Eukaryotic translation initiation factor 3 subunit B (eif3ba), Danio rerio

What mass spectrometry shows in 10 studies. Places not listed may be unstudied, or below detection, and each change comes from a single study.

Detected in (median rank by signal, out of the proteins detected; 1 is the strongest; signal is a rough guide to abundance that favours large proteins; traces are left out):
gut — #77 of 480 (1 study)
PAC2 cells — #440 of 6400 (1 study)
larval trunk — #460 of 5700 (1 study)
embryo — #620 of 2700 (2 studies, 250 to 990)
endothelial cells — #600 of 2000 (1 study)
larva — #570 of 1300 (1 study)
sperm — #1200 of 4700 (1 study)
atrium — #1300 of 5300 (1 study)
eye — #1100 of 2700 (1 study)
ventricle — #1500 of 5000 (1 study)